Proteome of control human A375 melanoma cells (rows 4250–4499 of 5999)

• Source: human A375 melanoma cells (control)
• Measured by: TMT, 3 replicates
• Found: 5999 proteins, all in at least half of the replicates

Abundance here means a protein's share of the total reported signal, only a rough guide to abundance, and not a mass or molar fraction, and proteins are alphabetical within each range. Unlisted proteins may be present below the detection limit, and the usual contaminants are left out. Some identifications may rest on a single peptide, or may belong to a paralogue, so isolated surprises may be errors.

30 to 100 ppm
Activator of basal transcription 1 (ABT1) [A0A024R029]; cDNA FLJ60476, highly similar to Transmembrane and ubiquitin-like domain-containing protein 2 (B4DFQ1); Hermansky-Pudlak syndrome 3 protein homolog (B4DPS7); cDNA FLJ53462, highly similar to Transcription intermediary factor 1-alpha (B4DYZ9); cDNA FLJ55148, highly similar to Thioredoxin domain-containing protein 9 (B7Z7A4); BAH and coiled-coil domain-containing protein 1 (BAHCC1) [Q9P281]; Chromosome 11 open reading frame 58 (C11orf58) [E9PRZ9]; Protein Churchill (CHURC1) [B7Z3N2]; Coronin (CORO1A) [A0A024R611]; Cytoplasmic tRNA 2-thiolation protein 2 (CTU2) [H3BSW6]; Dehydrogenase/reductase SDR family member 7 (DHRS7) [Q9Y394]; Glycerophosphodiester phosphodiesterase 1 (GDE1) [H3BRL5]; Probable glutathione peroxidase 8 (GPX8) [Q8TED1]; High mobility group AT-hook 1 (HMGA1) [Q5T6U8]; KN motif and ankyrin repeat domain-containing protein 1 (KANK1) [A0A8I5KP85]; Muscleblind-like protein 1 (MBNL1) [A0A0A0MQX8]; Large ribosomal subunit protein mL53 (MRPL53) [Q96EL3]; NKAP-like protein (NKAPL) [Q5M9Q1].
Nuclear receptor 2C2-associated protein (NR2C2AP) [Q86WQ0]; Protein disulfide-isomerase A5 (PDIA5) [Q14554]; PHD and RING finger domain-containing protein 1 (PHRF1) [F8WEF5]; Starch-binding domain-containing protein 1 (STBD1) [O95210]; Phosphatidate cytidylyltransferase, mitochondrial (TAMM41) [Q96BW9]; THO complex subunit 7 homolog (THOC7) [A0A5S6STF9]; Thiamine-triphosphatase (THTPA) [Q9BU02]; Mitochondrial import inner membrane translocase subunit Tim29 (TIMM29) [Q9BSF4]; von Willebrand factor A domain-containing protein 3B (VWA3B) [H0YF54]; Protein Wiz (WIZ) [M0QXA7].

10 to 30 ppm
IG c706_light_IGKV3-20_IGKJ1 (A0A5C2H1C1); Cyclin-H (A8K6Q5); cDNA FLJ76690, highly similar to Homo sapiens neuronal protein isoform a mRNA (A8KA33); Secreted frizzled-related protein 1 (A8KAM5); cDNA FLJ75097, highly similar to Homo sapiens upstream binding protein 1 (LBP-1a) (UBP1), mRNA (A8KAN5); Mth938 domain-containing protein (AAMDC) [E9PNP3]; ATP-binding cassette sub-family A member 13 (ABCA13) [Q86UQ4]; Acyl-CoA dehydrogenase family member 10 (ACAD10) [Q6JQN1]; Acyl-coenzyme A thioesterase 13 (ACOT13) [Q9NPJ3]; Arf-GAP with GTPase, ANK repeat and PH domain-containing protein 2 (AGAP2) [Q99490]; Adenosylhomocysteinase 3 (AHCYL2) [H0Y8B3]; non-specific serine/threonine protein kinase (AKT2) [A0A0U4CQG9]; Mineralization regulator ANKH (ANKH) [Q9HCJ1]; Adaptor-related protein complex 1, sigma 2 subunit, isoform CRA_d (AP1S2) [A0A024RBX8]; Aprataxin (APTX) [Q7Z2E3]; AT-rich interactive domain-containing protein 1B (ARID1B) [A0A3F2YNW7]; Damage-control phosphatase ARMT1 (ARMT1) [Q9H993]; Phospholipid-transporting ATPase (ATP11B) [H7C4W6]; ATP synthase subunit epsilon-like protein, mitochondrial (ATP5F1EP2) [Q5VTU8]; ATP synthase subunit a (ATP6) [A0A4D6CQV0]; cDNA, FLJ92633, highly similar to Homo sapiens CCAAT-box-binding transcription factor (CBF2), mRNA (B2R5U7); cDNA, FLJ92775, highly similar to Homo sapiens melanoma cell adhesion molecule (MCAM), mRNA (B2R642); cDNA, FLJ92932, highly similar to Homo sapiens serine/threonine kinase 38 (STK38), mRNA (B2R6F9); cDNA, FLJ96442, highly similar to Homo sapiens copine II (CPNE2), mRNA (B2RD40); cDNA, FLJ96903 (B2RE36).
cDNA FLJ10695 fis, clone NT2RP3000403, highly similar to WW domain-binding protein 4 (B3KMC8); Phosphatidate cytidylyltransferase (B3KNK4); cDNA FLJ90282 fis, clone NT2RP1000551, highly similar to Interferon-related developmental regulator 2 (B3KQD7); cDNA FLJ35559 fis, clone SPLEN2005009, highly similar to GRIP and coiled-coil domain-containing protein 1 (B3KS56); Mortality factor 4-like protein 2 (B3KWX6); Alpha-1,6-mannosyl-glycoprotein 2-beta-N-acetylglucosaminyltransferase (B4DDK9); Sodium/hydrogen exchanger (B4DK83); cDNA FLJ52317, highly similar to tRNA-dihydrouridine synthase 2-like (B4DKP8); Kinesin-like protein (B4DMA8); Origin recognition complex subunit 3 (B4E014); Structural maintenance of chromosomes protein 5 (B4E265); cDNA FLJ58676, highly similar to Protein AF-9 (B7Z4N5); cDNA FLJ56028, highly similar to Tripartite motif-containing protein 3 (B7Z5Y8); Chloride channel protein (B7Z9L3); Brain-specific angiogenesis inhibitor 1-associated protein 2-like protein 2 (BAIAP2L2) [A0A804CBC2]; BET1-like protein (BET1L) [Q9NYM9]; Protein bicaudal D homolog 1 (BICD1) [Q96G01]; Caspase-6 (CASP6) [P55212]; Coiled-coil domain-containing protein 12 (CCDC12) [Q8WUD4]; Cell division cycle protein 20 homolog (CDC20) [Q12834]; CDKN2AIP N-terminal-like protein (CDKN2AIPNL) [Q96HQ2]; Centrosomal protein of 135 kDa (CEP135) [Q66GS9]; Centrosomal protein of 170 kDa (CEP170) [Q5SW79]; Hexosyltransferase (CHPF) [A0A8I5QJC8]; Chromosome transmission fidelity protein 8 homolog (CHTF8) [P0CG13].
CLK4 protein (CLK4) [B7ZL31]; Cardiomyopathy-associated protein 5 (CMYA5) [Q8N3K9]; CCHC-type zinc finger nucleic acid binding protein isoform 3 (CNBP) [A0A0S2Z4K2]; CCR4-NOT transcription complex subunit 3 (CNOT3) [A0A0G2JNJ7]; Cytochrome c oxidase assembly factor 5 (COA5) [Q86WW8]; COMM domain-containing protein 2 (COMMD2) [Q86X83]; Carnitine O-acetyltransferase (CRAT) [P43155]; histone acetyltransferase (CREBBP) [I3L466]; Cold shock domain protein A, isoform CRA_b (CSDA) [A0A024RAV4]; Peroxisomal 2,4-dienoyl-CoA reductase [(3E)-enoyl-CoA-producing] (DECR2) [Q9NUI1]; Uncharacterized protein DKFZp686J06106 (DKFZp686J06106) [Q6M1B8]; Dedicator of cytokinesis protein 11 (DOCK11) [Q5JSL3]; E3 ubiquitin-protein ligase DTX3L (DTX3L) [Q8TDB6]; 3-beta-hydroxysteroid-Delta(8),Delta(7)-isomerase (EBP) [C9J719]; Protein ECT2 (ECT2) [Q9H8V3]; RNA helicase (EIF4A2) [E7EQG2]; Eukaryotic translation initiation factor 5A-2 (EIF5A2) [Q9GZV4]; ER membrane protein complex subunit 6 (EMC6) [Q9BV81]; BRCA2-interacting transcriptional repressor EMSY (EMSY) [Q7Z589]; Protein 4.1 (EPB41) [Q29RX4]; Receptor protein-tyrosine kinase (ERBB3) [A0A024RB84]; Electron transfer flavoprotein-ubiquinone oxidoreductase (ETFDH) [B4DEQ0]; Exocyst complex component 6B (EXOC6B) [Q9Y2D4]; Exocyst complex component 8 (EXOC8) [Q8IYI6]; FAS-associated death domain protein (FADD) [Q13158].
Constitutive coactivator of PPAR-gamma-like protein 2 (FAM120C) [F8W881]; Protein FAM234A (FAM234A) [Q9H0X4]; Protein FAM32A (FAM32A) [K7ELZ8]; FAM40A protein (FAM40A) [Q8WUN4]; F-box only protein 28 (FBXO28) [Q9NVF7]; Nonsense-mediated mRNA decay factor SMG9 (FLJ12886) [A0A024R0Q0]; Protein FAM118B (FLJ21103) [A0A024R3L8]; Frataxin, mitochondrial (FXN) [A0A0S2Z3G4]; guanidinoacetate N-methyltransferase (GAMT) [A0A1W2PR36]; Neuromodulin (GAP43) [P17677]; Gem-associated protein 6 (GEMIN6) [Q8WXD5]; Golgi to ER traffic protein 4 homolog (GET4) [Q7L5D6]; FAD-linked sulfhydryl oxidase ALR (GFER) [P55789]; Protein Aster-B (GRAMD1B) [A0A2R8Y5X2]; GrpE protein homolog 2, mitochondrial (GRPEL2) [Q8TAA5]; General transcription factor IIH subunit 2 (GTF2H2) [Q13888]; General transcription factor IIH subunit 5 (GTF2H5) [Q6ZYL4]; Very-long-chain (3R)-3-hydroxyacyl-CoA dehydratase 2 (HACD2) [Q6Y1H2]; HAUS augmin-like complex subunit 2 (HAUS2) [Q9NVX0]; HAUS augmin-like complex subunit 8 (HAUS8) [Q9BT25]; HCG1981838, isoform CRA_b (hCG_1981838) [A0A024RBU4]; HEBP2 protein (HEBP2) [Q05DB4]; HLA class II histocompatibility antigen, DQ beta 1 chain (HLA-DQB1) [P01920]; IBTK protein (IBTK) [B7ZLE0]; Protein-S-isoprenylcysteine O-methyltransferase (ICMT) [O60725].
Interferon-stimulated gene 20 kDa protein (ISG20) [Q96AZ6]; Histone acetyltransferase KAT8 (KAT8) [Q9H7Z6]; ER lumen protein-retaining receptor 1 (KDELR1) [P24390]; Lysine-specific demethylase 4A (KDM4A) [O75164]; KH domain-containing, RNA-binding, signal transduction-associated protein 3 (KHDRBS3) [O75525]; Histone-lysine N-methyltransferase 2D (KMT2D) [O14686]; Protein KTI12 homolog (KTI12) [Q96EK9]; Laminin subunit beta-2 (LAMB2) [P55268]; tRNA wybutosine-synthesizing protein 4 (LCMT2) [O60294]; RNA helicase (LGP2) [A0A024R1Y5]; Leucine-rich repeat-containing protein 41 (LRRC41) [Q15345]; Volume-regulated anion channel subunit LRRC8C (LRRC8C) [Q8TDW0]; Putative RNA-binding protein Luc7-like 1 (LUC7L) [Q9NQ29]; Leucine zipper putative tumor suppressor 2 (LZTS2) [Q9BRK4]; Methyl-CpG-binding domain protein 1 (MBD1) [Q9UIS9]; Methyl-CpG-binding domain protein 2 (MBD2) [Q9UBB5]; Bifunctional lysine-specific demethylase and histidyl-hydroxylase (MDIG) [A0A6M8YHF9]; Male-enhanced antigen 1 (MEA1) [A0A2R8Y6W5]; Enoyl-[acyl-carrier-protein] reductase, mitochondrial (MECR) [Q9BV79]; Mediator of RNA polymerase II transcription subunit 21 (MED21) [F5H872]; Mediator of RNA polymerase II transcription subunit 22 (MED22) [E7EN96]; Myocyte enhancer factor 2D/deleted in azoospermia associated protein 1 fusion protein (MEF2D/DAZAP1) [Q5IRN4]; Major facilitator superfamily domain-containing protein 12 (MFSD12) [Q6NUT3]; Calcium uptake protein 1, mitochondrial (MICU1) [Q9BPX6]; Mitochondrial ribosomal protein L42, isoform CRA_b (MRPL42) [A0A024RBG3].
Metastasis associated 1 family, member 3, isoform CRA_a (MTA3) [F6RRE2]; Myotubularin (MTM1) [A0A8I5KW93]; Diphosphomevalonate decarboxylase (MVD) [H3BP35]; Myomesin-1 (MYOM1) [P52179]; Neuronal calcium sensor 1 (NCS1) [P62166]; NADH-ubiquinone oxidoreductase chain 4 (ND4) [A4ZMM7]; NADH dehydrogenase [ubiquinone] 1 alpha subcomplex assembly factor 3 (NDUFAF3) [Q9BU61]; Arginine-hydroxylase NDUFAF5, mitochondrial (NDUFAF5) [B3KR61]; NADH dehydrogenase [ubiquinone] 1 beta subcomplex subunit 7 (NDUFB7) [P17568]; Adaptin ear-binding coat-associated protein 1 (NECAP1) [A0A1W2PRL5]; E3 ubiquitin-protein ligase (NEDD4L) [A0A6Q8PFI7]; NAD(P)H dehydrogenase, quinone 2, isoform CRA_a (NQO2) [A0A024QZT9]; PRKC apoptosis WT1 regulator protein (PAWR) [Q96IZ0]; Poly(rC)-binding protein 2 (PCBP2) [F8VZX2]; Poly(rC)-binding protein 3 (PCBP3) [E9PFP8]; mRNA (2'-O-methyladenosine-N(6)-)-methyltransferase (PCIF1) [Q9H4Z3]; Procollagen C-endopeptidase enhancer (PCOLCE) [A4D2D2]; Profilin-2 (PFN2) [P35080]; Phosphatidylinositol 4-kinase type 2-beta (PI4K2B) [Q8TCG2]; Phospholipase D1 (PLD1) [Q13393]; DNA-directed RNA polymerase II subunit RPB7 (POLR2G) [P62487]; DNA-directed RNA polymerase III subunit RPC6 (POLR3F) [Q05DB8]; Protein phosphatase 1 regulatory subunit 21 (PPP1R21) [Q6ZMI0]; Serine/threonine-protein phosphatase 4 regulatory subunit 4 (PPP4R4) [Q6NUP7]; PREX1 (PREX1) [A0A2X0SFH1].
Protein kinase C iota type (PRKCI) [P41743]; Paired mesoderm homeobox protein 1 (PRRX1) [P54821]; Proteasome inhibitor PI31 subunit (PSMF1) [Q5QPM7]; Prostaglandin F2 receptor negative regulator (PTGFRN) [Q9P2B2]; tRNA pseudouridine(38/39) synthase (PUS3) [Q9BZE2]; Pygopus homolog 2 (Drosophila), isoform CRA_a (PYGO2) [Q5T170]; CTCL tumor antigen HD-CL-08 (Q8IUB0); cDNA FLJ32377 fis, clone SKMUS1000014, highly similar to Polyubiquitin 9 (Q96MH4); non-specific serine/threonine protein kinase (Q9H2L9); Glutamyl-tRNA(Gln) amidotransferase subunit A, mitochondrial (QRSL1) [Q9H0R6]; Ras-related protein Rab-22A (RAB22A) [Q9UL26]; Ras-related protein Rab-32 (RAB32) [Q13637]; RABL2A protein (RABL2B) [Q6IC14]; riboflavin kinase (RFK) [A0A024R275]; Regulator of G-protein signaling 10 (RGS10) [O43665]; Rhophilin-2 (RHPN2) [Q8IUC4]; RNA ligase 1 (RLIG1) [Q8N999]; Reactive oxygen species modulator 1 (ROMO1) [P60602]; Ribosome production factor 1 (RPF1) [Q9H9Y2]; ribose-5-phosphate isomerase (RPIA) [Q53R32]; Small ribosomal subunit protein uS14 (RPS29) [P62273]; Regulatory-associated protein of mTOR (RPTOR) [Q8N122]; RWD domain-containing protein 1 (RWDD1) [Q9H446]; Sterile alpha motif domain-containing protein 1 (SAMD1) [Q6SPF0]; Secretory carrier-associated membrane protein 4 (SCAMP4) [Q969E2].
Syndecan binding protein (Syntenin), isoform CRA_a (SDCBP) [G5EA09]; [histone H3]-lysine(36) N-trimethyltransferase (SETD2) [A0A8I5KV15]; Histone-lysine N-methyltransferase SETDB1 (SETDB1) [Q15047]; NAD-dependent protein deacetylase sirtuin-1 (SIRT1) [B0QZ35]; Slit homolog 1 (Drosophila) (SLIT1) [A6H8V1]; Sperm associated antigen 1, isoform CRA_b (SPAG1) [A0A024R9D8]; Kinetochore protein Spc24 (SPC24) [Q8NBT2]; Cytospin-A (SPECC1L) [A0A494C1J1]; 28S rRNA (uridine-N(3))-methyltransferase (SPOUT1) [Q5T280]; Signal transducing adapter molecule 1 (STAM) [Q92783]; Double-stranded RNA-binding protein Staufen homolog 2 (STAU2) [A0A024R7X7]; Serine/threonine-protein kinase 3 (STK3) [Q13188]; Sulfotransferase 1A4 (SULT1A4) [P0DMN0]; Tax1-binding protein 1 (TAX1BP1) [V9GZ06]; TBC1 domain family member 4 (TBC1D4) [O60343]; Transcription elongation factor A protein-like 4 (TCEAL4) [D6RD44]; Mitochondrial import inner membrane translocase subunit Tim10 B (TIMM10B) [Q9Y5J6]; TIMM17A protein (TIMM17A) [A0PJ74]; Protein kish-A (TMEM167A) [Q8TBQ9]; Alternative protein TMEM70 (TMEM70) [L0R5D5]; Protein O-mannosyl-transferase TMTC2 (TMTC2) [Q8N394]; DNA topoisomerase 3-alpha (TOP3A) [Q13472]; TraB domain-containing protein (TRABD) [J3KPT4]; TNF receptor-associated factor 1 (TRAF1) [Q13077]; Trafficking protein particle complex subunit 8 (TRAPPC8) [J3KSL8].
Intraflagellar transport protein 56 (TTC26) [B7Z6R6]; Tetratricopeptide repeat protein 5 (TTC5) [Q8N0Z6]; Tetratricopeptide repeat protein 9C (TTC9C) [E9PKV8]; Gamma-tubulin complex component 5 (TUBGCP5) [Q96RT8]; Terminal uridylyltransferase 7 (TUT7) [Q5VYS8]; Cytochrome c oxidase subunit 8 (U3KQK5); Ubiquitin-60S ribosomal protein L40 (UBA52) [M0R2S1]; Ubiquitin-associated domain-containing protein 1 (UBADC1) [A0A024R8I2]; Ubiquitin-conjugating enzyme E2 B (UBE2B) [P63146]; Ubiquitin-conjugating enzyme E2 E2 (UBE2E2) [Q96LR5]; uridine/cytidine kinase (UCK2) [A0A2R8Y653]; Protein unc-119 homolog A (UNC119) [Q13432]; Upstream stimulatory factor 1 (USF1) [P22415]; Vacuolar protein sorting-associated protein 72 homolog (VPS72) [Q15906]; von Willebrand factor A domain-containing protein 8 (VWA8) [A3KMH1]; Actin nucleation-promoting factor WASL (WASL) [O00401]; Y-box-binding protein 3 (YBX3) [P16989]; Tyrosine-protein kinase (YES1) [J3QRU1]; Probable splicing factor YJU2B (YJU2) [M0R2S3]; Zinc finger and BTB domain-containing protein 7B (ZBTB7B) [O15156]; Zinc finger matrin-type protein 2 (ZMAT2) [R4GMX9]; DNA-directed RNA polymerase subunit (ZNRD1) [Q2L6J2].